At3g21600, Senescence/dehydration-associated protein-like protein, Arabidopsis thaliana

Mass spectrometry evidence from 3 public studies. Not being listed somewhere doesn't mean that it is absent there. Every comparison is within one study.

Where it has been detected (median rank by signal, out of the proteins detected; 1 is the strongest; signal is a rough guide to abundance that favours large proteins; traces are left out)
• seed — rank 3500 of 7800 (1 study)

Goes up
• seeds of Arabidopsis thaliana accession Cvi-0 vs seeds of Arabidopsis thaliana accession Col-0; Cvi-0 vs Col-0, imbibed seeds, monosomal fraction: 5.2× (n=3)
• seeds of Arabidopsis thaliana accession Cvi-0 vs seeds of Arabidopsis thaliana accession Col-0; Cvi-0 vs Col-0, imbibed seeds, polysomal fraction: 5× (n=3)

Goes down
• seeds of Arabidopsis thaliana accession Col-0; imbibed (48 h) vs after-ripened seeds, monosomal fraction: 5.1× (n=3)
• seeds of Arabidopsis thaliana accession Col-0; imbibed (48 h) vs freshly harvested seeds, polysomal fraction: 3.6× (n=3)
• seedlings of Arabidopsis thaliana Col-0; 150 mM NaCl for 2 days vs untreated, in Col-0: 2× (n=3)